## Rattus norvegicus Rpl12, Large ribosomal subunit protein uL11 [P23358]

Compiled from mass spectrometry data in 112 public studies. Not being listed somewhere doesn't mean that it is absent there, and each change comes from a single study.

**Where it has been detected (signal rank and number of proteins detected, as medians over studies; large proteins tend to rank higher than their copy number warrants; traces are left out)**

  submandibular gland; #69 of 4700 (1 study)
  spleen; #100 of 2600 (1 study)
  prostate; #150 of 3900 (1 study)
  bone marrow mesenchymal stromal cells; #220 of 7300 (1 study)
  atrial cardiomyocytes; #180 of 4400 (1 study)
  INS-1E cells; #250 of 6300 (2 studies, 120 to 370)
  RCS cells; #180 of 3400 (1 study)
  NR8383 cells; #200 of 3700 (2 studies, 150 to 260)
  testis; #190 of 3000 (4 studies, 170 to 260)
  INS-1 832/13 cells; #200 of 3200 (1 study)
  astrocytes; #180 of 2200 (2 studies, 100 to 250)
  INS-1 cells; #270 of 5000 (1 study)
  thymus; #250 of 3800 (1 study)
  lung; #280 of 5100 (3 studies, 270 to 450)
  PC12 cells; #250 of 3600 (3 studies, 76 to 340)
  oligodendrocyte precursor cells; #270 of 3400 (1 study)
  NR8383 macrophages; #170 of 1300 (1 study)
  cardiomyocytes; #280 of 3500 (4 studies, 200 to 860)
  cardiac fibroblasts; #270 of 2800 (1 study)
  glomerulus; #410 of 6200 (1 study)
  kidney; #330 of 4000 (6 studies, 240 to 610)
  skeletal muscle; #280 of 2600 (2 studies, 260 to 300)
  right atrium; #420 of 5700 (1 study)
  left atrium; #460 of 5600 (1 study)
  left ventricle; #450 of 5400 (1 study)
  C6 cells; #200 of 1100 (2 studies, 160 to 240)
  liver; #350 of 2800 (13 studies, middle half 230 to 500)
  kidney tubules; #540 of 5900 (1 study)
  ovary; #340 of 2400 (1 study)
  medial prefrontal cortex; #520 of 4500 (1 study)
  cultured neuronal cells; #630 of 6300 (1 study)
  heart primordium; #680 of 7200 (1 study)
  primary hepatocytes; #400 of 2200 (1 study)
  primitive heart tube; #750 of 7100 (1 study)
  right ventricle; #520 of 3200 (2 studies, 490 to 540)
  periodontal ligament; #230 of 600 (1 study)
  cerebellum molecular layer; #680 of 5100 (1 study)
  muscle; #360 of 1400 (1 study)
  heart ventricle; #440 of 2100 (1 study)
  trigeminal ganglion; #670 of 4800 (1 study)
  cerebral cortex; #610 of 3900 (1 study)
  medial amygdala; #690 of 4500 (1 study)
  liver microtissues; #300 of 880 (1 study)
  colon; #440 of 1800 (1 study)
  R28 cells; #690 of 4200 (1 study)
  cerebellar white matter; #750 of 4900 (1 study)
  Sertoli cells; #720 of 4400 (1 study)
  brain; #630 of 3200 (9 studies, middle half 550 to 700)
  heart left ventricle; #670 of 3300 (4 studies, 510 to 1200)
  spermatids; #810 of 4200 (1 study)
  blood; #460 of 1400 (1 study)
  cortical neurons; #730 of 3300 (2 studies, 310 to 1200)
  heart; #820 of 4000 (11 studies, middle half 520 to 1000)
  hippocampus; #850 of 4200 (10 studies, middle half 600 to 1100)
  frontal cortex; #1000 of 5800 (2 studies, 990 to 1100)
  spinal cord; #1000 of 5500 (4 studies, 370 to 3700)
  spermatocytes; #960 of 4300 (1 study)
  cardiomyocyte-neuron co-culture; #730 of 2500 (1 study)
  biotube graft; #600 of 1600 (1 study)
  nucleus accumbens; #1200 of 5900 (2 studies, 700 to 1700)
  neurointermediate lobe of pituitary; #1600 of 7400 (2 studies, 1300 to 1900)
  spinal dorsal horn; #780 of 1700 (1 study)
  neocortex; #1200 of 3300 (1 study)
  ependymal cells; #730 of 1100 (1 study)
  plantaris muscle; #750 of 1100 (1 study)
  cochlea; #1000 of 2000 (1 study)
  lateral septum; #1800 of 3800 (1 study)

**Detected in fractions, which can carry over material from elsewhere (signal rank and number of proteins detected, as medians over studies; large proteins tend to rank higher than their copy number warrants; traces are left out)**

  liver, microsomes; #20 of 5400 (1 study)
  INS-1E cells, nucleus; #88 of 9300 (1 study)
  INS-1E cells, membranes; #140 of 9300 (1 study)
  forebrain, postsynaptic density lattice; #73 of 360 (1 study)
  spermatids, manchette; #180 of 1700 (1 study)
  neonatal ventricular myocytes, culture medium; #110 of 620 (1 study)
  brain, synaptic vesicles; #290 of 3200 (1 study)
  INS-1E cells, cytoplasm; #430 of 6800 (1 study)
  primary hepatocytes, culture medium; #170 of 720 (1 study)
  L6 myoblasts, membranes; #670 of 6200 (1 study)
  PC12 cells, culture medium; #380 of 1600 (2 studies, 240 to 510)
  prefrontal cortex, synaptosomes; #450 of 1800 (1 study)
  striatum, membranes; #670 of 2400 (1 study)
  frontal cortex, synaptosomes; #1100 of 6700 (1 study)

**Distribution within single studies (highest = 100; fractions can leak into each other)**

  liver 100, spleen 79, testis 44, kidney 44, down to brain 22
  liver 100, testis 67, kidney 54, brain 35
  fractions of INS-1E cells: nucleus 100, membranes 43, whole 40, cytoplasm 20

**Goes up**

  myocardial infarction vs sham operation, 15 days after operation, in heart tissue of rats: 1.5-fold (n=3)

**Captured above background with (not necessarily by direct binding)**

  PDE3A1-mCherry pull-down vs mCherry alone, in RFP-Trap pull-downs from neonatal rat ventricular myocytes: 3.3-fold (n=3)
  PDE3A2-mCherry pull-down vs mCherry alone, in RFP-Trap pull-downs from neonatal rat ventricular myocytes: 2.4-fold (n=3)

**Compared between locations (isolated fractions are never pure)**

  brain vs liver, in Rattus norvegicus: 2.7-fold lower (n=3)
  cytoplasm vs total lysate, in Rattus norvegicus INS-1E cells: 2.8-fold lower (n=3)
  nucleus vs total lysate, in Rattus norvegicus INS-1E cells: 2.3-fold higher (n=3)
  kidney vs liver, in Rattus norvegicus: 1.9-fold lower (n=3)
  liver vs brain, in Rattus norvegicus: 4.4-fold higher (n=8, technical repeats)
  lung vs kidney, in Rattus norvegicus: 1.6-fold lower (n=4)
  skeletal muscle vs liver, both fresh frozen, in Rattus norvegicus: 2.8-fold lower (n=4)
  testis vs liver, both fresh frozen, in Rattus norvegicus: 1.8-fold lower (n=4)